Os02g0525900 (Acetyl-coenzyme A synthetase), Oryza sativa [Q6H798]

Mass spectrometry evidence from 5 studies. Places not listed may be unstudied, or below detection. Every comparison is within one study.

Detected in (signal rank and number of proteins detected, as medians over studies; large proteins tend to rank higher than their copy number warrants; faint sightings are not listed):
• shoot — #820 of 4300 (1 study)
• shoot (Oryza sativa with Rhizoctonia solani) — #850 of 4300 (1 study)
• seedling — #1300 of 4200 (1 study)
• leaf — #1900 of 7500 (3 studies, 640 to 4000)
• seed — #2200 of 6000 (1 study)

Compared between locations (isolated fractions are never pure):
• seed vs leaf — Oryza sativa — 4.2× lower (n=3)